Title: Sus scrofa RAB3B (RAB3B, member RAS oncogene family)

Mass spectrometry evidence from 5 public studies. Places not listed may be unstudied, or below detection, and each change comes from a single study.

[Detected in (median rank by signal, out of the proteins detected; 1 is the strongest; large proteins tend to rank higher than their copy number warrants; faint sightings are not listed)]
duodenum: #320 of 3500 (1 study)
stomach fundus: #330 of 2400 (1 study)
stomach pylorus: #430 of 3000 (1 study)
ileum: #460 of 3300 (1 study)
distal colon: #460 of 3200 (1 study)
proximal colon: #630 of 3500 (1 study)
jejunum: #800 of 3500 (1 study)
caudate nucleus: #1100 of 5100 (1 study)
cerebral cortex: #1200 of 4600 (1 study)
cecum: #1300 of 3500 (1 study)
endometrium: #1700 of 5100 (1 study)
pituitary gland: #2100 of 6400 (1 study)

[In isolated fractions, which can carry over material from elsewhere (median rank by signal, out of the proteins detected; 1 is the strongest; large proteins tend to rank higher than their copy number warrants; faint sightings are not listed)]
gastric parietal cells, tubulovesicles: #630 of 2400 (1 study)
gastric parietal cells, stimulation-associated vesicles: #730 of 2400 (1 study)

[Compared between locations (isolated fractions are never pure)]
gastrointestinal mucus of adult pig | jejunum vs proximal colon | 1.7-fold lower (n=3)